# Mus musculus Serum amyloid P-component (Apcs)

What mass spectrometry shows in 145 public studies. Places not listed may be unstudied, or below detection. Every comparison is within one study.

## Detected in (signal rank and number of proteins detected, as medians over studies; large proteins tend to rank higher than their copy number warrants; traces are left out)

- blood plasma (Mus musculus with Candida albicans)	#31 of 450 (1 study)
- ascites	#68 of 1500 (2 studies, 62 to 74)
- synovial fluid	#120 of 2000 (1 study)
- pancreatic ductal adenocarcinoma xenograft (Homo sapiens with Mus musculus)	#330 of 2800 (1 study)
- kidney abscess (Mus musculus with Staphylococcus aureus)	#310 of 2100 (1 study)
- bloodstream-form parasites (Trypanosoma brucei brucei with Mus musculus)	#530 of 5300 (1 study)
- abscess interface (Mus musculus with Staphylococcus aureus)	#340 of 2200 (1 study)
- kidney cortex	#340 of 1800 (1 study)
- gonadal adipose tissue	#660 of 6400 (1 study)
- blood plasma	#180 of 450 (18 studies, middle half 130 to 200)
- blood serum	#160 of 350 (7 studies, 62 to 230)
- efferent mesenteric lymph	#170 of 350 (1 study)
- bronchoalveolar lavage fluid	#290 of 1100 (3 studies, 90 to 430)
- lung	#840 of 6300 (7 studies, 490 to 5200)
- afferent mesenteric lymph	#210 of 330 (1 study)
- cerebrospinal fluid	#510 of 1800 (3 studies, 430 to 900)
- urine	#440 of 1300 (2 studies, 380 to 500)
- amniotic fluid	#300 of 530 (1 study)
- small intestine	#1100 of 5200 (1 study)
- back skin dermis	#690 of 1900 (1 study)
- feces (microbial community with Mus musculus)	#450 of 750 (1 study)
- neuroblastoma tumor	#1600 of 8200 (2 studies)
- kidney	#1600 of 6700 (6 studies, 940 to 5700)
- cecal contents (microbial community with Mus musculus)	#850 of 1800 (1 study)
- colon	#1500 of 5500 (4 studies, 760 to 5100)
- cecal submucosal edema	#990 of 2100 (1 study)
- heart infarct border zone	#1200 of 2900 (1 study)
- back skin	#1400 of 3600 (1 study)
- cochlea	#850 of 1300 (1 study)
- stomach	#2100 of 7100 (1 study)
- lung tumor	#1700 of 4400 (1 study)
- ear dermis	#1200 of 2000 (1 study)
- testis	#2300 of 7200 (3 studies, 1600 to 5000)
- skeletal muscle	#2300 of 6100 (2 studies, 1000 to 3500)
- forepaw	#1800 of 3500 (1 study)
- large intestine	#2700 of 7300 (1 study)
- diaphragm	#2500 of 6100 (1 study)
- epididymal white adipose tissue	#2300 of 4800 (3 studies, 1200 to 3700)
- liver	#2500 of 5500 (29 studies, middle half 1600 to 3800)
- rectus femoris muscle	#1800 of 2700 (1 study)
- ovary	#3100 of 7900 (1 study)
- spleen	#3300 of 7800 (2 studies, 1200 to 5400)
- subcutaneous white adipose tissue	#3100 of 6100 (3 studies, 540 to 4600)
- pancreas	#3600 of 7900 (1 study)
- heart left ventricle	#2700 of 4600 (2 studies, 2600 to 2900)
- hepatocytes	#3500 of 7100 (2 studies, 2100 to 4800)
- adipose tissue	#3600 of 6500 (1 study)
- cerebral cortex	#3800 of 6800 (1 study)
- mammary xenograft tumor (Homo sapiens with Mus musculus)	#5000 of 8100 (1 study)

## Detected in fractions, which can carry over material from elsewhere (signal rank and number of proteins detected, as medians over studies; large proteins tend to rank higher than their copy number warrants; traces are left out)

- spleen, amyloid fibrils	#6 of 77 (1 study)
- blood serum, glycoprotein enrichment	#40 of 600 (1 study)
- blood serum, depleted of abundant proteins	#74 of 500 (2 studies, 59 to 90)
- feces, extracellular proteins (Mus musculus with microbial community)	#100 of 370 (1 study)
- Engelbreth-Holm-Swarm sarcoma, extracellular matrix	#330 of 1600 (1 study)
- primary hepatocytes, culture medium	#850 of 2900 (1 study)

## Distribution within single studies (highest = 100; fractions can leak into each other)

- subcutaneous white adipose tissue 100, heart 96, liver 73, gonadal adipose tissue 72, down to brain 10

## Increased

- blood plasma of male C57BL/6J mice | endurance exercise vs no exercise, both on a high-fat diet | 1.9× (n=11)
- blood plasma of C57BL/6J wild-type mice | Candida albicans infection vs naive, in wild-type mice | 73× (n=6)
- blood plasma of TCRα-deficient mice | Candida albicans infection vs naive, in TCRα-deficient mice | 29× (n=6)
- blood plasma of 8-week-old C57BL/6J wild-type mice | yeast infection (72 h) vs naive, in wild-type mice | 73× (n=6)
- blood plasma of 8-week-old TCRα-knockout mice | yeast infection (72 h) vs naive, in TCRα-knockout mice | 29× (n=6)
- blood plasma of C57BL/6 (Black) mice | 5 days after Trypanosoma brucei brucei infection vs before infection, in control Black mice | 9.9× (n=4)
- blood plasma of haptoglobin-knockout mice | 5 days after Trypanosoma brucei brucei infection vs before infection, in haptoglobin-knockout mice | 12× (n=4)
- blood plasma of C57BL/6 (Black) mice | 12 days after Trypanosoma brucei brucei infection vs before infection, in control Black mice | 11× (n=3)
- blood plasma of haptoglobin-knockout mice | 12 days after Trypanosoma brucei brucei infection vs before infection, in haptoglobin-knockout mice | 5.5× (n=3)
- serum of mice | 3 Gy X-ray vs 0 Gy, 1 day after irradiation | 4.8× (n=4)
- extracellular vesicles isolated from serum of adult male C57BL/6 mice | tibia surgery (24 h) vs saline control | 2.2× (n=5)
- serum of adult male DBA/2 mice | malaria-associated ARDS at 7 days post-infection vs uninfected control | 4.7× (n=4)
- serum of adult male DBA/2 mice | malaria-associated ARDS at 9 days post-infection vs uninfected control | 4.7× (n=4)
- DTT/ACN-treated serum of adult male DBA/2 mice | malaria-associated ARDS at 7 days post-infection vs uninfected control | 4.1× (n=4)
- TCA/acetone-precipitated serum of adult male DBA/2 mice | malaria-associated ARDS at 7 days post-infection vs uninfected control | 4.8× (n=4)
- TCA/acetone-precipitated serum of adult male DBA/2 mice | malaria-associated ARDS at 9 days post-infection vs uninfected control | 4× (n=4)
- blood serum of adult male C57BL/6JCrl mice | adenine-induced chronic kidney disease vs control diet, both vehicle-treated | 8.5× (n=5)
- serum of mice | H. pylori gavage (4 weeks) vs water gavage | 5.6× (n=6)
- tibial bone marrow of adult male C57BL/6JCrl mice | adenine-induced chronic kidney disease vs control diet, both vehicle-treated | 11× (n=5)
- flow-sorted bone marrow neutrophils of adult mice | Candida albicans infection (5 days) vs PBS injection | quantified only in C. albicans infected (n=3)
- bronchoalveolar lavage fluid of mice | LPS (48 h) vs unchallenged, wild type mice | 5.5×
- bronchoalveolar lavage fluid of mice | LPS (48 h) vs unchallenged, mannose receptor knockout mice | 14×
- FFPE colon tissue of mice | DSS colitis vs untreated | quantified only in DSS (n=3)
- tibial cortical bone of adult male C57BL/6JCrl mice with bone marrow removed | adenine-induced chronic kidney disease vs control diet, both vehicle-treated | 2.9× (n=5)
- distal colon of mice | treated vs untreated | 11× (n=8)
- forepaws of mice | RDEB vs wild type, 3-4 weeks old | 4.8× (n=3)
- heart tissue of adult mice | transverse aortic constriction (7 days) vs sham surgery (7 days) | 1.9× (n=4)
- NP-40 soluble fraction of left ventricles of 14-17 week old mice | Rbm20 P635L knock-in vs wild type | 1.7× (n=6)
- kidney of adult mice | unilateral ureteral obstruction vs sham operation | 2× (n=5)
- kidney of adult male C57BL/6 mice | sepsis-associated acute kidney injury vs sepsis without kidney injury, both 24 h after LPS | 9× (n=6)
- kidney of male mice | ischemia-reperfusion injury vs sham, both on control diet | 16× (n=3)
- kidney of male mice | ischemia-reperfusion injury vs sham, both on methionine-deprived diet | 4.4× (n=3)
- mitochondria isolated from liver of adult C3H/HeJ mice | DEN-induced tumor vs saline-treated liver | 19× (n=8)
- mitochondria isolated from liver of adult C3H/HeJ mice | DEN-induced tumor vs nontumor tissue of DEN-treated mice | 8.6× (n=9)
- liver of C57BL/6N-background mice | Apc/Smad4 intestinal cancer cachexia vs wild-type littermates, males | 2.5× (n=2)
- liver of BALB/c nude mice | SEKI melanoma xenograft cachexia vs tumour-free controls, females | 5.2× (n=2)
- liver of BALB/c nude mice | SEKI melanoma xenograft cachexia vs tumour-free controls, males | 4.1× (n=2)
- liver of mice | CDAHFD vs regular chow | 2.6× (n=6)
- liver of male C57BL/6 mice | CCl4 vs olive oil control | 1.5× (n=3)
- liver of mice | HPRT1 DsiRNA lipid nanoparticles vs no lipid nanoparticles, wild type | 4.9× (n=3)
- liver of mice | HPRT1 DsiRNA lipid nanoparticles vs no lipid nanoparticles, LDLR knockout | 6.2× (n=3)
- liver tissue of adult male C57BL/6N mice on a chow diet | IMT vs vehicle, both on a chow diet | 4.8× (n=3)
- liver tissue of adult male C57BL/6N mice on a high-fat diet | IMT vs vehicle, both on a high-fat diet | 3.9× (n=3)
- livers of adult female mice after 24 h fasting | hepatocyte Tsc1 knockout with RagA GTP vs wild type | 1.4× (n=4)
- liver of mice | liver-specific Lonp1 knockout vs wild type | 4.2× (n=3)
- liver of adult male CD2F1 mice | C26 tumour-bearing cachexia vs PBS control, both vehicle-treated | 32× (n=4)
- lungs of 22-week-old C57BL/6J mice | H5N1 NS1 mutant (7 d) vs mock | quantified only in H5N1 NS1 7 d (n=3)
- lung tissue of mice | bleomycin-induced fibrosis at day 28 vs healthy day 0 | 2.7× (n=4)
- lung of adult C57BL/6J mice | bleomycin (21 days) vs PBS, in wild type | 1.4× (n=3)
- lung of mice | Bothrops jararaca venom (24 h) vs saline | 5.4× (n=6)
- tumor interstitial fluid from lungs of adult mice | R3327-5'A cell injection (lung metastases) vs PBS injection | 3.4× (n=5)
- pancreas of mice | cerulein-induced acute pancreatitis vs sham | 7.1× (n=6)
- proximal colon of mice | treated vs untreated | 14× (n=8)
- right ventricle of mice | Pkp2 conditional knockout vs control | 1.3× (n=5)
- right ventricle of adult mice | high-fat diet, L-NAME and chronic hypoxia vs standard chow diet | quantified only in RV RV-HFpEF (n=4)
- right ventricle of adult mice | chronic hypoxia added to high-fat diet and L-NAME vs high-fat diet and L-NAME alone | quantified only in RV RV-HFpEF (n=5)
- back skin of adult mice | imiquimod with vehicle gel vs vehicle gel only | 4.8× (n=6)
- sorted male germ cells from mouse testis | zygotene vs leptotene spermatocytes | quantified only in Zygotene (n=3)
- tears of adult female mice | corneal abrasion (18 h) vs basal, in Pax6+/- mutant mice | 7.8× (n=5)
- testis of 11-month-old male mice | human aromatase overexpression (AROM+) vs wild type | quantified only in AROM+ (n=3)

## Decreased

- blood plasma of male C57BL/6J mice | high-fat diet vs chow diet, both without exercise | 3.1× (n=11)
- top7-abundant-protein-depleted plasma of C57BL/6J mice | LPS (4 h) vs saline | 6× (n=3)
- epididymal visceral white adipose tissue of mice | 4 weeks high-fat diet then 4 weeks chow vs 8 weeks regular chow | 2.3× (n=5)
- kidney of C57BL/6J mice | 4 weeks vs 1 week of age | quantified only in 1 week (n=10)
- liver of male C57BL/6 mice | NPLC0393 vs no NPLC0393, both with CCl4 | 1.3× (n=3)
- liver of C57BL/6J mice | 4 weeks vs 1 week of age | 2.7× (n=10)
- livers of adult female mice after 24 h fasting | hepatocyte Tsc1 knockout vs wild type | 1.3× (n=4)
- liver of mice | partial hepatectomy vs control | 2.3× (n=7)
- sciatic nerve of C57BL/6J mice | 14-week-old vs 4-week-old females | 2.4× (n=3)
- back skin of adult mice | zileuton vs vehicle gel, both with imiquimod | 1.7× (n=6)

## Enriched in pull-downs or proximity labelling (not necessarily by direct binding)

- lysosome immunoprecipitates from liver of adult mice | LysoTag (L+) lysosome IP vs control (L-) IP | 34× (n=3)
- anti-human alpha-1 antitrypsin immunoprecipitates from livers of male C57BL/6J mice | anti-Z-AAT immunoprecipitation in PiZ mice vs in wild-type mice | quantified only in AAT IP PiZ (n=4)